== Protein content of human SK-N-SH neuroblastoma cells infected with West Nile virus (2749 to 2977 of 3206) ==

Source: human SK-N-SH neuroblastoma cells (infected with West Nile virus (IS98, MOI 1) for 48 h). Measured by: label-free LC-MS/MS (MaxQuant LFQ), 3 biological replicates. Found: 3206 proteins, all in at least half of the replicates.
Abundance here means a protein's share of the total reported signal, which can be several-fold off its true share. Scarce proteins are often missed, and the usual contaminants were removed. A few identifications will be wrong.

symbol,protein id,description,share (ppm),found in
CDC16,Q13042,Cell division cycle protein 16 homolog,10,3/3
COA3,Q9Y2R0,"Cytochrome c oxidase assembly factor 3 homolog, mitochondrial",10,2/3
MRPS15,P82914,Small ribosomal subunit protein uS15m,10,2/3
LRRC40,Q9H9A6,Leucine-rich repeat-containing protein 40,10,3/3
KRI1,Q8N9T8,Protein KRI1 homolog,10,3/3
EMC8,O43402,ER membrane protein complex subunit 8,10,3/3
CCDC25,Q86WR0,Coiled-coil domain-containing protein 25,10,2/3
OGA,O60502,Protein O-GlcNAcase,10,3/3
ARMC6,Q6NXE6,Armadillo repeat-containing protein 6,10,3/3
RPP40,O75818,Ribonuclease P protein subunit p40,10,3/3
LARS2,Q15031,"Leucine--tRNA ligase, mitochondrial",10,3/3
BACC1,Q8IXM2,BPTF-associated chromatin complex component 1,10,2/3
MRM3,Q9HC36,"rRNA methyltransferase 3, mitochondrial",10,3/3
TAF10,Q12962,Transcription initiation factor TFIID subunit 10,10,3/3
CKS1B,P61024,Cyclin-dependent kinases regulatory subunit 1,10,2/3
FOCAD,Q5VW36,Focadhesin,10,2/3
ERGIC3,Q9Y282,Endoplasmic reticulum-Golgi intermediate compartment protein 3,10,2/3
PCYT2,Q99447,Ethanolamine-phosphate cytidylyltransferase,10,3/3
GOSR2,O14653,Golgi SNAP receptor complex member 2,10,3/3
TMED1,Q13445,Transmembrane emp24 domain-containing protein 1,10,3/3
COMMD9,Q9P000,COMM domain-containing protein 9,10,3/3
MALSU1,Q96EH3,Mitochondrial assembly of ribosomal large subunit protein 1,10,3/3
NCBP3,Q53F19,Nuclear cap-binding protein subunit 3,10,3/3
FBN2,P35556,Fibrillin-2,9.9,3/3
REPS1,Q96D71,RalBP1-associated Eps domain-containing protein 1,9.9,3/3
ECSIT,Q9BQ95,"Evolutionarily conserved signaling intermediate in Toll pathway, mitochondrial",9.9,3/3
NDUFC2,O95298,NADH dehydrogenase [ubiquinone] 1 subunit C2,9.9,2/3
SCLY,Q96I15,Selenocysteine lyase,9.9,3/3
VEZF1,Q14119,Vascular endothelial zinc finger 1,9.8,3/3
PIK3C2A,O00443,Phosphatidylinositol 4-phosphate 3-kinase C2 domain-containing subunit alpha,9.8,3/3
NCDN,Q9UBB6,Neurochondrin,9.8,3/3
LLGL1,Q15334,Lethal(2) giant larvae protein homolog 1,9.7,3/3
ACOT8,O14734,Acyl-coenzyme A thioesterase 8,9.7,2/3
CHP1,Q99653,Calcineurin B homologous protein 1,9.7,3/3
EIF2B4,Q9UI10,Translation initiation factor eIF2B subunit delta,9.6,3/3
THOC2,Q8NI27,THO complex subunit 2,9.6,3/3
NFIC/NFIA,P08651,Nuclear factor 1 C-type,9.6,3/3
FSTL1,Q12841,Follistatin-related protein 1,9.6,3/3
POLR2F,P61218,"DNA-directed RNA polymerases I, II, and III subunit RPABC2",9.6,3/3
CASK,O14936,Peripheral plasma membrane protein CASK,9.6,2/3
RABGAP1,Q9Y3P9,Rab GTPase-activating protein 1,9.6,3/3
ARL6IP4,Q66PJ3,ADP-ribosylation factor-like protein 6-interacting protein 4,9.6,2/3
HTRA1,Q92743,Serine protease HTRA1,9.6,3/3
PHF14,O94880,PHD finger protein 14,9.6,3/3
WDR55,Q9H6Y2,WD repeat-containing protein 55,9.6,2/3
SCAMP2,O15127,Secretory carrier-associated membrane protein 2,9.5,3/3
CCDC97,Q96F63,Coiled-coil domain-containing protein 97,9.5,3/3
PNO1,Q9NRX1,RNA-binding protein PNO1,9.5,3/3
NELFB,Q8WX92,Negative elongation factor B,9.5,3/3
MRI1,Q9BV20,Methylthioribose-1-phosphate isomerase,9.5,3/3
EPM2AIP1,Q7L775,EPM2A-interacting protein 1,9.5,3/3
ICAM1,P05362,Intercellular adhesion molecule 1,9.5,3/3
EARS2,Q5JPH6,"Nondiscriminating glutamyl-tRNA synthetase EARS2, mitochondrial",9.5,3/3
MOCS3,O95396,Adenylyltransferase and sulfurtransferase MOCS3,9.5,3/3
RPL7L1,Q6DKI1,Ribosomal protein uL30-like,9.5,3/3
WAC,Q9BTA9,WW domain-containing adapter protein with coiled-coil,9.5,3/3
FASTKD2,Q9NYY8,"FAST kinase domain-containing protein 2, mitochondrial",9.4,3/3
ABCB1,P08183,ATP-dependent translocase ABCB1,9.4,3/3
ARMC10,Q8N2F6,Armadillo repeat-containing protein 10,9.4,3/3
HGH1,Q9BTY7,Protein HGH1 homolog,9.4,3/3
GMPPA,Q96IJ6,Mannose-1-phosphate guanylyltransferase regulatory subunit alpha,9.4,3/3
Q6ZSR9,Q6ZSR9,Uncharacterized protein FLJ45252,9.3,3/3
PAK1IP1,Q9NWT1,p21-activated protein kinase-interacting protein 1,9.3,2/3
TMEM11,P17152,"Transmembrane protein 11, mitochondrial",9.3,2/3
MAVS,Q7Z434,Mitochondrial antiviral-signaling protein,9.3,3/3
MTFR1L,Q9H019,Mitochondrial fission regulator 1-like,9.3,3/3
CCDC22,O60826,Coiled-coil domain-containing protein 22,9.2,3/3
TPBG,Q13641,Trophoblast glycoprotein,9.2,3/3
NDUFA11,Q86Y39,NADH dehydrogenase [ubiquinone] 1 alpha subcomplex subunit 11,9.2,2/3
MBD3,O95983,Methyl-CpG-binding domain protein 3,9.2,3/3
ELOA,Q14241,Elongin-A,9.2,3/3
ANKRD17/ANKHD1,O75179,Ankyrin repeat domain-containing protein 17,9.2,2/3
HSPA4L,O95757,Heat shock 70 kDa protein 4L,9.2,3/3
CDH13,P55290,Cadherin-13,9.1,3/3
ALG1,Q9BT22,Chitobiosyldiphosphodolichol beta-mannosyltransferase,9.1,3/3
ARL8A,Q96BM9,ADP-ribosylation factor-like protein 8A,9.1,3/3
HSDL1,Q3SXM5,Inactive hydroxysteroid dehydrogenase-like protein 1,9.1,3/3
SAR1B,Q9Y6B6,Small COPII coat GTPase SAR1B,9.1,3/3
ME1,P48163,NADP-dependent malic enzyme,9.1,3/3
ACSL1,P33121,Long-chain-fatty-acid--CoA ligase 1,9,3/3
UBE2R2,Q712K3,Ubiquitin-conjugating enzyme E2 R2,9,3/3
DCTN5,Q9BTE1,Dynactin subunit 5,9,3/3
PDS5A,Q29RF7,Sister chromatid cohesion protein PDS5 homolog A,9,3/3
LPIN1,Q14693,Phosphatidate phosphatase LPIN1,8.9,3/3
ALDH5A1,P51649,"Succinate-semialdehyde dehydrogenase, mitochondrial",8.9,3/3
SSU72,Q9NP77,RNA polymerase II subunit A C-terminal domain phosphatase SSU72,8.9,3/3
SPATS2,Q86XZ4,Spermatogenesis-associated serine-rich protein 2,8.9,3/3
LYPLAL1,Q5VWZ2,Lysophospholipase-like protein 1,8.9,3/3
RAB2B,Q8WUD1,Ras-related protein Rab-2B,8.9,2/3
MBD1,Q9UIS9,Methyl-CpG-binding domain protein 1,8.8,3/3
CDC42BPB,Q9Y5S2,Serine/threonine-protein kinase MRCK beta,8.8,3/3
DNMT1,P26358,DNA (cytosine-5)-methyltransferase 1,8.8,3/3
LCLAT1,Q6UWP7,Lysocardiolipin acyltransferase 1,8.8,2/3
MSTO1,Q9BUK6,Protein misato homolog 1,8.8,3/3
DDX24,Q9GZR7,ATP-dependent RNA helicase DDX24,8.8,3/3
GTF3C3,Q9Y5Q9,General transcription factor 3C polypeptide 3,8.7,3/3
TAPBP,O15533,Tapasin,8.7,3/3
TPRKB,Q9Y3C4,EKC/KEOPS complex subunit TPRKB,8.7,3/3
GLIPR2,Q9H4G4,Golgi-associated plant pathogenesis-related protein 1,8.7,3/3
GRIPAP1,Q4V328,GRIP1-associated protein 1,8.7,2/3
TP53RK,Q96S44,EKC/KEOPS complex subunit TP53RK,8.7,3/3
BABAM2,Q9NXR7,BRISC and BRCA1-A complex member 2,8.7,3/3
TEAD1,P28347,Transcriptional enhancer factor TEF-1,8.7,3/3
PTGS1,P23219,Prostaglandin G/H synthase 1,8.7,3/3
RAB3B,P20337,Ras-related protein Rab-3B,8.6,3/3
RSL24D1,Q9UHA3,Probable ribosome biogenesis protein RLP24,8.6,3/3
TAOK1,Q7L7X3,Serine/threonine-protein kinase TAO1,8.6,3/3
NUB1,Q9Y5A7,NEDD8 ultimate buster 1,8.6,2/3
GYG1,P46976,Glycogenin-1,8.6,2/3
ELMOD2,Q8IZ81,ELMO domain-containing protein 2,8.6,2/3
GREM1/GREM2,O60565,Gremlin-1,8.5,3/3
APP,P05067,Amyloid-beta precursor protein,8.5,3/3
TOM1L2,Q6ZVM7,TOM1-like protein 2,8.5,3/3
CYP51A1,Q16850,Lanosterol 14-alpha demethylase,8.5,3/3
MDC1,Q14676,Mediator of DNA damage checkpoint protein 1,8.5,3/3
SRR,Q9GZT4,Serine racemase,8.5,3/3
FSD1,Q9BTV5,Fibronectin type III and SPRY domain-containing protein 1,8.4,3/3
RCC1L,Q96I51,RCC1-like G exchanging factor-like protein,8.4,2/3
CCDC12,Q8WUD4,Coiled-coil domain-containing protein 12,8.4,2/3
SUGP2,Q8IX01,SURP and G-patch domain-containing protein 2,8.4,3/3
AHCTF1,Q8WYP5,Protein ELYS,8.4,3/3
TPPP3,Q9BW30,Tubulin polymerization-promoting protein family member 3,8.4,3/3
USP47,Q96K76,Ubiquitin carboxyl-terminal hydrolase 47,8.4,3/3
DPH2,Q9BQC3,2-(3-amino-3-carboxypropyl)histidine synthase subunit 2,8.4,3/3
NDRG4,Q9ULP0,Protein NDRG4,8.3,3/3
SMIM20,Q8N5G0,Small integral membrane protein 20,8.3,3/3
VRK1,Q99986,Serine/threonine-protein kinase VRK1,8.3,2/3
CLPTM1,O96005,Putative lipid scramblase CLPTM1,8.3,2/3
TBC1D23,Q9NUY8,TBC1 domain family member 23,8.3,3/3
CORO1A,P31146,Coronin-1A,8.3,3/3
ADO,Q96SZ5,2-aminoethanethiol dioxygenase,8.3,3/3
INTS9,Q9NV88,Integrator complex subunit 9,8.2,3/3
GON7,Q9BXV9,EKC/KEOPS complex subunit GON7,8.2,2/3
SDR39U1,Q9NRG7,Epimerase family protein SDR39U1,8.2,3/3
FILIP1L,Q4L180,Filamin A-interacting protein 1-like,8.2,3/3
EEFSEC,P57772,Selenocysteine-specific elongation factor,8.2,3/3
GTF2E1,P29083,General transcription factor IIE subunit 1,8.2,3/3
THEM6,Q8WUY1,Protein THEM6,8.2,3/3
TXNDC9,O14530,Thioredoxin domain-containing protein 9,8.1,3/3
DHPS,P49366,Deoxyhypusine synthase,8.1,3/3
SELENOI,Q9C0D9,Ethanolaminephosphotransferase 1,8.1,3/3
ZNF830,Q96NB3,Zinc finger protein 830,8.1,2/3
MRPL54,Q6P161,Large ribosomal subunit protein mL54,8.1,2/3
STX8,Q9UNK0,Syntaxin-8,8.1,3/3
MAP1A,P78559,Microtubule-associated protein 1A,8.1,2/3
GSK3A,P49840,Glycogen synthase kinase-3 alpha,8.1,3/3
STAMBPL1,Q96FJ0,AMSH-like protease,8.1,3/3
GET4,Q7L5D6,Golgi to ER traffic protein 4 homolog,8,2/3
PXDN,Q92626,Peroxidasin homolog,8,3/3
RDH10,Q8IZV5,Retinol dehydrogenase 10,8,3/3
EHD3,Q9NZN3,EH domain-containing protein 3,8,3/3
POFUT2,Q9Y2G5,GDP-fucose protein O-fucosyltransferase 2,7.9,3/3
GCAT,O75600,"2-amino-3-ketobutyrate coenzyme A ligase, mitochondrial",7.9,3/3
PVR,P15151,Poliovirus receptor,7.9,3/3
THBS1,P07996,Thrombospondin-1,7.9,3/3
EPS15,P42566,Epidermal growth factor receptor substrate 15,7.8,3/3
PALM,O75781,Paralemmin-1,7.8,2/3
WDR48,Q8TAF3,WD repeat-containing protein 48,7.8,3/3
NEXN,Q0ZGT2,Nexilin,7.8,3/3
ASCC3,Q8N3C0,Activating signal cointegrator 1 complex subunit 3,7.8,3/3
VPS18,Q9P253,Vacuolar protein sorting-associated protein 18 homolog,7.8,3/3
NEDD4,P46934,E3 ubiquitin-protein ligase NEDD4,7.8,3/3
DNAAF10,Q96MX6,Dynein axonemal assembly factor 10,7.7,2/3
HEBP1,Q9NRV9,Heme-binding protein 1,7.7,3/3
CENPB,P07199,Major centromere autoantigen B,7.7,2/3
PRKAG1,P54619,5'-AMP-activated protein kinase subunit gamma-1,7.7,3/3
TMOD2,Q9NZR1,Tropomodulin-2,7.7,3/3
MAP7D1,Q3KQU3,MAP7 domain-containing protein 1,7.6,3/3
PREPL,Q4J6C6,Prolyl endopeptidase-like,7.6,3/3
SCRN3,Q0VDG4,Secernin-3,7.6,3/3
CCN1,O00622,CCN family member 1,7.6,2/3
VKORC1L1,Q8N0U8,Vitamin K epoxide reductase complex subunit 1-like protein 1,7.6,2/3
SPC24,Q8NBT2,Kinetochore protein Spc24,7.6,3/3
ZC3H11A,O75152,Zinc finger CCCH domain-containing protein 11A,7.5,2/3
GPX4,P36969,Phospholipid hydroperoxide glutathione peroxidase GPX4,7.5,2/3
MRPS18C,Q9Y3D5,Small ribosomal subunit protein bS18m,7.4,3/3
TOM1,O60784,Target of Myb1 membrane trafficking protein,7.4,3/3
DAD1,P61803,Dolichyl-diphosphooligosaccharide--protein glycosyltransferase subunit DAD1,7.4,2/3
GFM2,Q969S9,"Ribosome-releasing factor 2, mitochondrial",7.4,3/3
POLRMT,O00411,"DNA-directed RNA polymerase, mitochondrial",7.4,2/3
RABL2B/RABL2A,Q9UNT1,Rab-like protein 2B,7.3,3/3
GABARAPL2,P60520,Gamma-aminobutyric acid receptor-associated protein-like 2,7.3,3/3
AGFG1,P52594,Arf-GAP domain and FG repeat-containing protein 1,7.3,2/3
DCP1B,Q8IZD4,mRNA-decapping enzyme 1B,7.2,2/3
DRG2,P55039,Developmentally-regulated GTP-binding protein 2,7.2,3/3
TRMT1L,Q7Z2T5,tRNA (guanine(27)-N(2))-dimethyltransferase,7.2,3/3
TIA1,P31483,Cytotoxic granule associated RNA binding protein TIA1,7.1,2/3
BET1,O15155,BET1 homolog,7.1,2/3
ATL2,Q8NHH9,Atlastin-2,7.1,3/3
TMEM192,Q8IY95,Transmembrane protein 192,7.1,2/3
DNAJC19,Q96DA6,Mitochondrial import inner membrane translocase subunit TIM14,7.1,2/3
CFAP298,P57076,Cilia- and flagella-associated protein 298,7.1,3/3
UTP25,Q68CQ4,U3 small nucleolar RNA-associated protein 25 homolog,7.1,3/3
SMAD2/SMAD3/SMAD9,Q15796,Mothers against decapentaplegic homolog 2,7.1,3/3
STRIP1,Q5VSL9,Striatin-interacting protein 1,7.1,2/3
MICAL1,Q8TDZ2,[F-actin]-monooxygenase MICAL1,7,2/3
CDH11,P55287,Cadherin-11,7,2/3
COIL,P38432,Coilin,7,3/3
NT5C,Q8TCD5,"5'(3')-deoxyribonucleotidase, cytosolic type",6.9,3/3
PRKAB1,Q9Y478,5'-AMP-activated protein kinase subunit beta-1,6.9,2/3
DHFR,P00374,Dihydrofolate reductase,6.9,2/3
IRF2BPL,Q9H1B7,Probable E3 ubiquitin-protein ligase IRF2BPL,6.9,3/3
RIOX1,Q9H6W3,Ribosomal oxygenase 1,6.9,3/3
TUBGCP2,Q9BSJ2,Gamma-tubulin complex component 2,6.9,3/3
GEMIN4,P57678,Gem-associated protein 4,6.9,3/3
FNTA,P49354,Protein farnesyltransferase/geranylgeranyltransferase type-1 subunit alpha,6.8,3/3
ATG16L1,Q676U5,Autophagy-related protein 16-1,6.8,3/3
WRNIP1,Q96S55,ATPase WRNIP1,6.8,3/3
NFKB2,Q00653,Nuclear factor NF-kappa-B p100 subunit,6.8,3/3
PPP4R1,Q8TF05,Serine/threonine-protein phosphatase 4 regulatory subunit 1,6.8,3/3
NDUFB3,O43676,NADH dehydrogenase [ubiquinone] 1 beta subcomplex subunit 3,6.7,3/3
RTF2,Q9BY42,Replication termination factor 2,6.7,3/3
MAN2B1,O00754,Lysosomal alpha-mannosidase,6.7,3/3
VPS26C,O14972,Vacuolar protein sorting-associated protein 26C,6.7,3/3
STK39,Q9UEW8,STE20/SPS1-related proline-alanine-rich protein kinase,6.7,2/3
NMD3,Q96D46,60S ribosomal export protein NMD3,6.7,2/3
IMP3,Q9NV31,U3 small nucleolar ribonucleoprotein protein IMP3,6.7,2/3
USP11,P51784,Ubiquitin carboxyl-terminal hydrolase 11,6.6,3/3
EIF2D,P41214,Eukaryotic translation initiation factor 2D,6.6,3/3
USP48,Q86UV5,Ubiquitin carboxyl-terminal hydrolase 48,6.6,3/3
L3HYPDH,Q96EM0,Trans-3-hydroxy-L-proline dehydratase,6.5,3/3
NAGLU,P54802,Alpha-N-acetylglucosaminidase,6.5,3/3
PIP4K2C,Q8TBX8,Phosphatidylinositol 5-phosphate 4-kinase type-2 gamma,6.5,3/3
CBL,P22681,E3 ubiquitin-protein ligase CBL,6.4,3/3
NDRG1,Q92597,Protein NDRG1,6.4,3/3
POLR2J2/POLR2J/POLR2J3,Q9GZM3,DNA-directed RNA polymerase II subunit RPB11-b1,6.4,2/3
SNX4,O95219,Sorting nexin-4,6.4,3/3
ANAPC1,Q9H1A4,Anaphase-promoting complex subunit 1,6.4,3/3
NNMT,P40261,Nicotinamide N-methyltransferase,6.4,3/3